**Putative galactose oxidase (BT_4040) in Bacteroides thetaiotaomicron**

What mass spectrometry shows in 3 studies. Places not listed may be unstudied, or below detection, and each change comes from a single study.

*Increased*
* mucin vs glucose as sole carbon source, in Bacteroides thetaiotaomicron VPI-5482 cultures in minimal medium: quantified only in Mucin (n=3)
* rokA (glucokinase) deletion vs wild type, in whole cells of Bacteroides thetaiotaomicron VPI-5482: 2.4-fold (n=5)
* ppGpp0 in rokA deletion vs rokA deletion alone, in whole cells of Bacteroides thetaiotaomicron VPI-5482: 2-fold (n=5)

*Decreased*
* glucose-6-phosphate dehydrogenase (BT1221) deletion vs wild type, in outer membrane vesicles from cultures of Bacteroides thetaiotaomicron VPI-5482: 3.1-fold (n=5)